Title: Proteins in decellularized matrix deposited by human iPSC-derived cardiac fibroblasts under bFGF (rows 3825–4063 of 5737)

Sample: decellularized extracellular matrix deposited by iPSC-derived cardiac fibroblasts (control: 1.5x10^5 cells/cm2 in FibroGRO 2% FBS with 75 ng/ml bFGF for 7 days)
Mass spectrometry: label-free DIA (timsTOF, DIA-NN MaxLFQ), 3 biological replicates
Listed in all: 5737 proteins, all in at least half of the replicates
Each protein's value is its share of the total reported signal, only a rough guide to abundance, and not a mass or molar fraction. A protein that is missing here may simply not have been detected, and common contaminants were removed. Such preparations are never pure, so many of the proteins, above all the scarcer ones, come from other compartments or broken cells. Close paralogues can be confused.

3825. Trafficking protein particle complex subunit 4 (TRAPPC4) [15 ppm, usual location: postsynaptic cell membrane and Golgi]
3826. Claudin domain-containing protein 1 (CLDND1) [15 ppm, usual location: cell junction and tight junction]
3827. Phosphatidylinositol-3,5-bisphosphate 3-phosphatase MTMR6 (MTMR6) [15 ppm, usual location: cytoplasm and endoplasmic reticulum]
3828. Gamma-glutamylcyclotransferase (GGCT) [15 ppm]
3829. TNF receptor-associated factor 3 (TRAF3) [15 ppm, usual location: cytoplasm and endosome]
3830. Vacuolar-sorting protein SNF8 (SNF8) [15 ppm, usual location: cytoplasm and endosome membrane]
3831. THAP domain-containing protein 11 (THAP11) [15 ppm, usual location: nucleus and cytoplasm]
3832. Kinesin-associated protein 3 (KIFAP3) [14 ppm]
3833. Tubulin-folding cofactor B (TBCB) [14 ppm, usual location: cytoplasm and cytoskeleton]
3834. Retrotransposon Gag-like protein 8A (RTL8A) [14 ppm]
3835. Copine-2 (CPNE2) [14 ppm, usual location: cytoplasm and nucleus]
3836. Rho family-interacting cell polarization regulator 1 (RIPOR1) [14 ppm, usual location: cytoplasm and Golgi]
3837. ASNSD1 upstream open reading frame protein (ASDURF) [14 ppm, usual location: cytoplasm]
3838. Bcl-2-related ovarian killer protein (BOK) [14 ppm, usual location: mitochondrion and endoplasmic reticulum]
3839. Transmembrane protein 35B (TMEM35B) [14 ppm, usual location: membrane]
3840. Spastin (SPAST) [14 ppm, usual location: membrane and endoplasmic reticulum]
3841. Cotranscriptional regulator ARB2A (ARB2A) [14 ppm, usual location: nucleus and cytoplasm]
3842. Signal peptide peptidase-like 2B (SPPL2B) [14 ppm, usual location: cell membrane and Golgi]
3843. [F-actin]-monooxygenase MICAL1 (MICAL1) [14 ppm, usual location: cytoplasm and cytoskeleton]
3844. E3 ubiquitin-protein ligase RING2 (RNF2) [14 ppm, usual location: nucleus and cytoplasm]
3845. Protein unc-119 homolog B (UNC119B) [14 ppm, usual location: cell projection and cilium]
3846. Deoxyuridine 5'-triphosphate nucleotidohydrolase, mitochondrial (DUT) [14 ppm, usual location: nucleus and mitochondrion]
3847. Deoxycytidylate deaminase (DCTD) [14 ppm]
3848. Elongator complex protein 2 (ELP2) [14 ppm, usual location: cytoplasm and nucleus]
3849. Myotubularin-related protein 9 (MTMR9) [14 ppm, usual location: cytoplasm and cell projection]
3850. UDP-N-acetylglucosamine--peptide N-acetylglucosaminyltransferase 110 kDa subunit (OGT) [14 ppm, usual location: nucleus and cytoplasm]
3851. Myeloid leukemia factor 2 (MLF2) [14 ppm, usual location: cytoplasm and nucleus]
3852. E3 ubiquitin-protein ligase TRIM32 (TRIM32) [14 ppm, usual location: cytoplasm and mitochondrion]
3853. Dipeptidyl peptidase 3 (DPP3) [14 ppm, usual location: cytoplasm and cytosol]
3854. Ubiquitin-like-conjugating enzyme ATG3 (ATG3) [14 ppm, usual location: cytoplasm]
3855. Sickle tail protein homolog (KIAA1217) [14 ppm, usual location: cytoplasm and cytoskeleton]
3856. Oxysterol-binding protein-related protein 3 (OSBPL3) [14 ppm, usual location: endoplasmic reticulum and cytoplasm]
3857. Piezo-type mechanosensitive ion channel component 1 (PIEZO1) [14 ppm, usual location: endoplasmic reticulum and cell membrane]
3858. Death domain-associated protein 6 (DAXX) [14 ppm, usual location: cytoplasm and nucleus]
3859. Cysteine and histidine-rich domain-containing protein 1 (CHORDC1) [14 ppm]
3860. Endothelial lipase (LIPG) [14 ppm, usual location: secreted]
3861. Ankyrin repeat domain-containing protein 13A (ANKRD13A) [14 ppm, usual location: cell membrane and late endosome]
3862. Phospholipid phosphatase 1 (PLPP1) [14 ppm, usual location: cell membrane and apical cell membrane]
3863. Pre-mRNA-splicing factor ATP-dependent RNA helicase PRP16 (DHX38) [14 ppm, usual location: nucleus]
3864. CD2 antigen cytoplasmic tail-binding protein 2 (CD2BP2) [14 ppm, usual location: cytoplasm and nucleus]
3865. Ephrin type-B receptor 2 (EPHB2) [14 ppm, usual location: cell membrane and cell projection]
3866. Serine/arginine-rich splicing factor 6 (SRSF6) [14 ppm, usual location: nucleus]
3867. E1A-binding protein p400 (EP400) [14 ppm, usual location: nucleus]
3868. Kanadaptin (SLC4A1AP) [14 ppm, usual location: nucleus and cytoplasm]
3869. Transforming acidic coiled-coil-containing protein 1 (TACC1) [14 ppm, usual location: cytoplasm and nucleus]
3870. ATP-binding cassette sub-family F member 3 (ABCF3) [14 ppm]
3871. Cell cycle progression protein 1 (CCPG1) [14 ppm, usual location: cytoplasmic granule membrane]
3872. Probable arginine--tRNA ligase, mitochondrial (RARS2) [14 ppm, usual location: mitochondrion]
3873. Kelch-like protein 42 (KLHL42) [14 ppm, usual location: cytoplasm and cytoskeleton]
3874. Protein NEDD1 (NEDD1) [14 ppm, usual location: cytoplasm and cytoskeleton]
3875. Spliceosome-associated protein CWC27 homolog (CWC27) [14 ppm, usual location: nucleus]
3876. Alpha-1,2-mannosyltransferase ALG9 (ALG9) [14 ppm, usual location: endoplasmic reticulum]
3877. RNA-binding protein 4 (RBM4) [14 ppm, usual location: nucleus and nucleolus]
3878. Solute carrier family 52, riboflavin transporter, member 2 (SLC52A2) [14 ppm, usual location: cell membrane]
3879. Ubiquitin-associated domain-containing protein 2 (UBAC2) [14 ppm, usual location: endoplasmic reticulum]
3880. Ubiquitin-conjugating enzyme E2 J2 (UBE2J2) [14 ppm, usual location: endoplasmic reticulum]
3881. Rab GTPase-activating protein 1 (RABGAP1) [14 ppm, usual location: cytoplasm and cytosol]
3882. Heme oxygenase 1 (HMOX1) [14 ppm, usual location: endoplasmic reticulum]
3883. Peptidyl-prolyl cis-trans isomerase FKBP1A (FKBP1A) [14 ppm, usual location: cytoplasm and cytosol]
3884. Stromal cell-derived factor 2 (SDF2) [14 ppm, usual location: secreted]
3885. Dual E2 ubiquitin-conjugating enzyme/E3 ubiquitin-protein ligase BIRC6 (BIRC6) [14 ppm, usual location: Golgi and endosome]
3886. Inositol 1,4,5-trisphosphate receptor-interacting protein-like 2 (ITPRIPL2) [14 ppm, usual location: membrane]
3887. Rho GTPase-activating protein 22 (ARHGAP22) [14 ppm, usual location: cytoplasm and nucleus]
3888. Peroxisomal targeting signal 1 receptor (PEX5) [14 ppm, usual location: cytoplasm and cytosol]
3889. Cyclin-dependent kinase 9 (CDK9) [14 ppm, usual location: nucleus and cytoplasm]
3890. Ankyrin repeat and KH domain-containing protein 1 (ANKHD1) [14 ppm, usual location: cytoplasm]
3891. SWI/SNF-related matrix-associated actin-dependent regulator of chromatin subfamily A-like protein 1 (SMARCAL1) [14 ppm, usual location: nucleus]
3892. Twinfilin-1 (TWF1) [14 ppm, usual location: cytoplasm and cytoskeleton]
3893. Ubiquitin-associated protein 1 (UBAP1) [14 ppm, usual location: cytoplasm and cytosol]
3894. Rho GTPase-activating protein 18 (ARHGAP18) [14 ppm, usual location: cytoplasm]
3895. Disks large homolog 1 (DLG1) [14 ppm, usual location: cell membrane and basolateral cell membrane]
3896. Cullin-7 (CUL7) [14 ppm, usual location: cytoplasm and cytoskeleton]
3897. DnaJ homolog subfamily C member 15 (DNAJC15) [14 ppm, usual location: mitochondrion]
3898. Neurotrophic factor BDNF precursor form (BDNF) [14 ppm, usual location: secreted]
3899. Contactin-1 (CNTN1) [14 ppm, usual location: cell membrane]
3900. Nuclear receptor corepressor 2 (NCOR2) [14 ppm, usual location: nucleus]
3901. Transmembrane and ubiquitin-like domain-containing protein 1 (TMUB1) [14 ppm, usual location: membrane and postsynaptic cell membrane]
3902. Receptor-type tyrosine-protein phosphatase delta (PTPRD) [14 ppm, usual location: membrane]
3903. Neurochondrin (NCDN) [14 ppm, usual location: cytoplasm and cytosol]
3904. Egl nine homolog 1 (EGLN1) [14 ppm, usual location: cytoplasm and nucleus]
3905. Testis-expressed protein 264 (TEX264) [14 ppm, usual location: endoplasmic reticulum and cytoplasmic vesicle]
3906. Polyadenylate-binding protein-interacting protein 1 (PAIP1) [14 ppm, usual location: cytoplasm]
3907. Tyrosine-protein phosphatase non-receptor type 12 (PTPN12) [14 ppm, usual location: cytoplasm and cell junction]
3908. WD repeat-containing protein 70 (WDR70) [14 ppm]
3909. Nuclear autoantigenic sperm protein (NASP) [14 ppm, usual location: cytoplasm and nucleus]
3910. Cytohesin-2 (CYTH2) [14 ppm, usual location: cell membrane and cytoplasm]
3911. Guanine nucleotide-binding protein G(i) subunit alpha-1 (GNAI1) [14 ppm, usual location: nucleus and cytoplasm]
3912. Endophilin-B2 (SH3GLB2) [14 ppm, usual location: cytoplasm]
3913. Charged multivesicular body protein 4a (CHMP4A) [14 ppm, usual location: cytoplasmic vesicle membrane and late endosome membrane]
3914. Argininosuccinate lyase (ASL) [14 ppm]
3915. Protein tyrosine phosphatase type IVA 2 (PTP4A2) [14 ppm, usual location: cell membrane and early endosome]
3916. Receptor-type tyrosine-protein phosphatase kappa (PTPRK) [14 ppm, usual location: cell junction and adherens junction]
3917. T-box transcription factor TBX2 (TBX2) [14 ppm, usual location: nucleus]
3918. Synemin (SYNM) [14 ppm, usual location: cytoplasm and cytoskeleton]
3919. tRNA (guanine(26)-N(2))-dimethyltransferase (TRMT1) [14 ppm, usual location: mitochondrion and nucleus]
3920. Thiol S-methyltransferase TMT1A (TMT1A) [14 ppm, usual location: lipid droplet and endoplasmic reticulum]
3921. TNFAIP3-interacting protein 1 (TNIP1) [14 ppm, usual location: cytoplasm and nucleus]
3922. Protein-tyrosine sulfotransferase 2 (TPST2) [14 ppm, usual location: Golgi]
3923. Peptide-N(4)-(N-acetyl-beta-glucosaminyl)asparagine amidase (NGLY1) [14 ppm, usual location: cytoplasm]
3924. Synaptotagmin-1 (SYT1) [14 ppm, usual location: cytoplasmic vesicle and secretory vesicle membrane]
3925. Translation machinery-associated protein 7 (TMA7) [14 ppm]
3926. Nardilysin (NRDC) [14 ppm, usual location: mitochondrion and cell projection]
3927. Unconventional prefoldin RPB5 interactor 1 (URI1) [14 ppm, usual location: nucleus and cytoplasm]
3928. Serine/threonine-protein kinase Nek9 (NEK9) [14 ppm, usual location: cytoplasm and nucleus]
3929. Ribonuclease H2 subunit C (RNASEH2C) [14 ppm, usual location: nucleus]
3930. Transmembrane protein 223 (TMEM223) [14 ppm, usual location: mitochondrion]
3931. Protein POF1B (POF1B) [14 ppm, usual location: cell junction and tight junction]
3932. Choline transporter-like protein 1 (SLC44A1) [14 ppm, usual location: cell membrane and mitochondrion]
3933. Syntaxin-16 (STX16) [14 ppm, usual location: Golgi and cytoplasm]
3934. Vacuolar protein sorting-associated protein 18 homolog (VPS18) [14 ppm, usual location: late endosome membrane and lysosome]
3935. Serine racemase (SRR) [14 ppm]
3936. Lysophospholipid acyltransferase LPCAT4 (LPCAT4) [14 ppm, usual location: endoplasmic reticulum]
3937. U3 small nucleolar RNA-associated protein 25 homolog (UTP25) [14 ppm, usual location: nucleus and nucleolus]
3938. Arf-GAP with Rho-GAP domain, ANK repeat and PH domain-containing protein 3 (ARAP3) [14 ppm, usual location: cytoplasm and cytoskeleton]
3939. Centrosomal protein of 131 kDa (CEP131) [14 ppm, usual location: cytoplasm and cytoskeleton]
3940. Endonuclease G, mitochondrial (ENDOG) [14 ppm, usual location: mitochondrion]
3941. AF4/FMR2 family member 4 (AFF4) [14 ppm, usual location: nucleus and chromosome]
3942. Protein TANC1 (TANC1) [14 ppm, usual location: postsynaptic density]
3943. G protein-coupled receptor kinase 5 (GRK5) [14 ppm, usual location: cytoplasm and nucleus]
3944. Dipeptidyl peptidase 9 (DPP9) [14 ppm, usual location: cytoplasm and cytosol]
3945. Spondin-1 (SPON1) [14 ppm, usual location: secreted and extracellular space]
3946. Spindlin-1 (SPIN1) [14 ppm, usual location: nucleus and nucleolus]
3947. Receptor-type tyrosine-protein phosphatase alpha (PTPRA) [14 ppm, usual location: cell membrane and cell junction]
3948. Dehydrogenase/reductase SDR family member 7 (DHRS7) [14 ppm, usual location: endoplasmic reticulum]
3949. BBSome complex member BBS2 (BBS2) [14 ppm, usual location: cell projection and cilium membrane]
3950. Dual specificity protein phosphatase 23 (DUSP23) [14 ppm, usual location: cytoplasm and cytosol]
3951. Transcription initiation factor TFIID subunit 5 (TAF5) [14 ppm, usual location: nucleus]
3952. Transcriptional regulator QRICH1 (QRICH1) [13 ppm, usual location: nucleus and cytoplasm]
3953. BRO1 domain-containing protein BROX (BROX) [13 ppm, usual location: nucleus]
3954. ADP-ribosylation factor-related protein 1 (ARFRP1) [13 ppm, usual location: Golgi]
3955. Mitogen-activated protein kinase 14 (MAPK14) [13 ppm, usual location: cytoplasm and nucleus]
3956. Osteopetrosis-associated transmembrane protein 1 (OSTM1) [13 ppm, usual location: lysosome]
3957. MORC family CW-type zinc finger protein 3 (MORC3) [13 ppm, usual location: nucleus and nucleoplasm]
3958. Ribitol 5-phosphate transferase FKRP (FKRP) [13 ppm, usual location: Golgi and secreted]
3959. [F-actin]-monooxygenase MICAL3 (MICAL3) [13 ppm, usual location: cytoplasm and cell cortex]
3960. Dol-P-Glc:Glc(2)Man(9)GlcNAc(2)-PP-Dol alpha-1,2-glucosyltransferase (ALG10/ALG10B) [13 ppm, usual location: endoplasmic reticulum]
3961. Talin-2 (TLN2) [13 ppm, usual location: cytoplasm and cell junction]
3962. Trophinin (TRO) [13 ppm]
3963. SAM and SH3 domain-containing protein 1 (SASH1) [13 ppm, usual location: cytoplasm]
3964. Alpha-ketoglutarate-dependent dioxygenase FTO (FTO) [13 ppm, usual location: nucleus and cytoplasm]
3965. Myeloperoxidase (MPO) [13 ppm, usual location: lysosome]
3966. Protein OS-9 (OS9) [13 ppm, usual location: endoplasmic reticulum]
3967. Glyoxylate reductase/hydroxypyruvate reductase (GRHPR) [13 ppm]
3968. MICAL-like protein 2 (MICALL2) [13 ppm, usual location: cell membrane and cell junction]
3969. DNA-directed RNA polymerase III subunit RPC2 (POLR3B) [13 ppm, usual location: nucleus and cytoplasm]
3970. Ras-related protein Rap-2c (RAP2C) [13 ppm, usual location: cytoplasm and recycling endosome membrane]
3971. Kinesin-like protein KIF22 (KIF22) [13 ppm, usual location: nucleus and cytoplasm]
3972. Myosin light chain 4 (MYL4) [13 ppm]
3973. RNA binding motif protein, X-linked-like-1 (RBMXL1) [13 ppm, usual location: nucleus]
3974. SUZ RNA-binding domain-containing (SZRD1) [13 ppm]
3975. Sorting nexin-5 (SNX5) [13 ppm, usual location: endosome and early endosome]
3976. Tripartite motif-containing protein 46 (TRIM46) [13 ppm, usual location: cell projection and axon]
3977. BRCA2 and CDKN1A-interacting protein (BCCIP) [13 ppm, usual location: nucleus and cytoplasm]
3978. Vacuolar protein sorting-associated protein 52 homolog (VPS52) [13 ppm, usual location: Golgi and endosome membrane]
3979. RNA polymerase-associated protein RTF1 homolog (RTF1) [13 ppm, usual location: nucleus and nucleoplasm]
3980. RAC-beta serine/threonine-protein kinase (AKT2) [13 ppm, usual location: cytoplasm and nucleus]
3981. Prefoldin subunit 1 (PFDN1) [13 ppm]
3982. Enhancer of mRNA-decapping protein 3 (EDC3) [13 ppm, usual location: cytoplasm and p-body]
3983. Protein NDRG3 (NDRG3) [13 ppm]
3984. Probable phospholipid-transporting ATPase IIA (ATP9A) [13 ppm, usual location: early endosome membrane and recycling endosome membrane]
3985. Mitotic spindle assembly checkpoint protein MAD1 (MAD1L1) [13 ppm, usual location: nucleus and chromosome]
3986. ADP-ribose glycohydrolase OARD1 (OARD1) [13 ppm, usual location: nucleus and nucleoplasm]
3987. COP9 signalosome complex subunit 7b (COPS7B) [13 ppm, usual location: cytoplasm and nucleus]
3988. Collagen alpha-1(XIII) chain (COL13A1) [13 ppm, usual location: cell membrane and postsynaptic cell membrane]
3989. Bromodomain-containing protein 8 (BRD8) [13 ppm, usual location: nucleus]
3990. Galectin-7 (LGALS7) [13 ppm, usual location: cytoplasm and nucleus]
3991. Endoplasmic reticulum aminopeptidase 1 (ERAP1) [13 ppm, usual location: endoplasmic reticulum]
3992. Kelch-like protein 9 (KLHL9/KLHL13) [13 ppm]
3993. HAUS augmin-like complex subunit 6 (HAUS6) [13 ppm, usual location: cytoplasm and cytoskeleton]
3994. Zinc finger protein 512B (ZNF512B) [13 ppm, usual location: nucleus]
3995. Zinc finger and BTB domain-containing protein 38 (ZBTB38) [13 ppm, usual location: nucleus and chromosome]
3996. Centromere protein H (CENPH) [13 ppm, usual location: nucleus and chromosome]
3997. MAU2 chromatid cohesion factor homolog (MAU2) [13 ppm, usual location: nucleus and nucleoplasm]
3998. Coactosin-like protein (COTL1) [13 ppm, usual location: cytoplasm and cytoskeleton]
3999. La-related protein 7 (LARP7) [13 ppm, usual location: nucleus and nucleoplasm]
4000. Ubiquinol-cytochrome c reductase complex assembly factor 1 (UQCC1) [13 ppm, usual location: mitochondrion and cytoplasmic vesicle]
4001. Hyccin (HYCC1) [13 ppm, usual location: cytoplasm and cytosol]
4002. Sperm-associated antigen 7 (SPAG7) [13 ppm, usual location: nucleus]
4003. FERM, ARHGEF and pleckstrin domain-containing protein 2 (FARP2) [13 ppm]
4004. Reticulocalbin-2 (RCN2) [13 ppm, usual location: endoplasmic reticulum]
4005. Mitochondrial dicarboxylate carrier (SLC25A10) [13 ppm, usual location: mitochondrion]
4006. Conserved oligomeric Golgi complex subunit 8 (COG8) [13 ppm, usual location: Golgi]
4007. Peroxisomal bifunctional enzyme (EHHADH) [13 ppm, usual location: peroxisome]
4008. NADH dehydrogenase [ubiquinone] 1 alpha subcomplex assembly factor 4 (NDUFAF4) [13 ppm, usual location: mitochondrion and membrane]
4009. Phenylalanine--tRNA ligase, mitochondrial (FARS2) [13 ppm, usual location: mitochondrion]
4010. Protein-L-histidine N-pros-methyltransferase (METTL9) [13 ppm, usual location: endoplasmic reticulum and mitochondrion]
4011. Mannosyl-oligosaccharide 1,2-alpha-mannosidase IB (MAN1A2) [13 ppm, usual location: Golgi]
4012. Ephrin type-B receptor 4 (EPHB4) [13 ppm, usual location: cell membrane]
4013. StAR-related lipid transfer protein 13 (STARD13) [13 ppm, usual location: cytoplasm and membrane]
4014. Leucine zipper putative tumor suppressor 1 (LZTS1) [13 ppm, usual location: cytoplasm and cell membrane]
4015. PHD finger protein 6 (PHF6) [13 ppm, usual location: nucleus and nucleolus]
4016. Microtubule-associated protein 2 (MAP2) [13 ppm, usual location: cytoplasm and cytoskeleton]
4017. CAP-Gly domain-containing linker protein 1 (CLIP1) [13 ppm, usual location: cytoplasm and cytoskeleton]
4018. Dual specificity mitogen-activated protein kinase kinase 2 (MAP2K2) [13 ppm, usual location: cytoplasm and membrane]
4019. DNA polymerase delta catalytic subunit (POLD1) [13 ppm, usual location: nucleus]
4020. Pre-mRNA-splicing factor CWC22 homolog (CWC22) [13 ppm, usual location: nucleus]
4021. Putative RNA-binding protein Luc7-like 2 (LUC7L2) [13 ppm, usual location: nucleus and nucleoplasm]
4022. Tetraspanin-9 (TSPAN9) [13 ppm, usual location: membrane]
4023. Spondin-2 (SPON2) [13 ppm, usual location: secreted and extracellular space]
4024. Teneurin-3 (TENM3) [13 ppm, usual location: cell membrane and cell projection]
4025. DnaJ homolog subfamily C member 1 (DNAJC1) [13 ppm, usual location: endoplasmic reticulum and nucleus]
4026. Proline-serine-threonine phosphatase-interacting protein 2 (PSTPIP2) [13 ppm, usual location: cytoplasm and membrane]
4027. Msx2-interacting protein (SPEN) [13 ppm, usual location: nucleus]
4028. Set1/Ash2 histone methyltransferase complex subunit ASH2 (ASH2L) [13 ppm, usual location: nucleus]
4029. Regucalcin (RGN) [13 ppm, usual location: cytoplasm]
4030. Protein CIP2A (CIP2A) [13 ppm, usual location: cytoplasm and chromosome]
4031. Lysine-specific demethylase PHF2 (PHF2) [13 ppm, usual location: nucleus and nucleolus]
4032. Tuberin (TSC2) [13 ppm, usual location: lysosome and cytoplasm]
4033. Solute carrier family 25 member 16 (SLC25A16) [13 ppm, usual location: mitochondrion]
4034. Semaphorin-4C (SEMA4C) [13 ppm, usual location: postsynaptic density membrane and cytoplasmic vesicle]
4035. Junctional cadherin 5-associated protein (JCAD) [13 ppm, usual location: cell junction and adherens junction]
4036. Zinc transporter 6 (SLC30A6) [13 ppm, usual location: Golgi]
4037. Mesoderm induction early response protein 1 (MIER1) [13 ppm, usual location: nucleus and cytoplasm]
4038. Zinc finger protein 318 (ZNF318) [13 ppm, usual location: nucleus]
4039. Serine/threonine-protein phosphatase 6 catalytic subunit (PPP6C) [13 ppm, usual location: mitochondrion and cytoplasm]
4040. Disks large homolog 3 (DLG3) [13 ppm]
4041. Isocitrate dehydrogenase [NAD] subunit beta, mitochondrial (IDH3B) [13 ppm, usual location: mitochondrion]
4042. Serine/threonine-protein kinase 25 (STK25) [13 ppm, usual location: cytoplasm and Golgi]
4043. DnaJ homolog subfamily C member 21 (DNAJC21) [13 ppm, usual location: cytoplasm and nucleus]
4044. Zinc phosphodiesterase ELAC protein 2 (ELAC2) [13 ppm, usual location: mitochondrion and nucleus]
4045. Translation initiation factor eIF2 assembly protein (CDC123) [13 ppm, usual location: cytoplasm]
4046. Phosphatidylinositol 5-phosphate 4-kinase type-2 beta (PIP4K2B) [13 ppm, usual location: endoplasmic reticulum and cell membrane]
4047. ABI gene family member 3 (ABI3) [13 ppm, usual location: cytoplasm]
4048. Type 2 phosphatidylinositol 4,5-bisphosphate 4-phosphatase (PIP4P2) [13 ppm, usual location: late endosome membrane and lysosome]
4049. SH3 domain-containing protein 19 (SH3D19) [13 ppm, usual location: cytoplasm and nucleus]
4050. Microtubule-associated serine/threonine-protein kinase 4 (MAST4) [13 ppm, usual location: cytoplasm]
4051. Arylsulfatase B (ARSB) [13 ppm, usual location: lysosome and cell surface]
4052. Suppressor of fused homolog (SUFU) [13 ppm, usual location: cytoplasm and nucleus]
4053. Norrin (NDP) [13 ppm, usual location: secreted]
4054. DCN1-like protein 5 (DCUN1D5) [13 ppm, usual location: nucleus and cytoplasm]
4055. D-beta-hydroxybutyrate dehydrogenase, mitochondrial (BDH1) [13 ppm, usual location: mitochondrion]
4056. Histone acetyltransferase type B catalytic subunit (HAT1) [13 ppm, usual location: nucleus and mitochondrion]
4057. Zinc finger CCHC domain-containing protein 17 (ZCCHC17) [12 ppm, usual location: nucleus and nucleolus]
4058. Disks large homolog 5 (DLG5) [12 ppm, usual location: cell junction and cell membrane]
4059. ADP-ribosylation factor-like protein 8B (ARL8B) [12 ppm, usual location: late endosome membrane and lysosome]
4060. RING-box protein 2 (RNF7) [12 ppm, usual location: cytoplasm and nucleus]
4061. Fibroblast growth factor-binding protein 3 (FGFBP3) [12 ppm, usual location: secreted]
4062. Dedicator of cytokinesis protein 6 (DOCK6) [12 ppm, usual location: cytoplasm and perinuclear region]
4063. Cell surface glycoprotein MUC18 (MCAM) [12 ppm, usual location: membrane]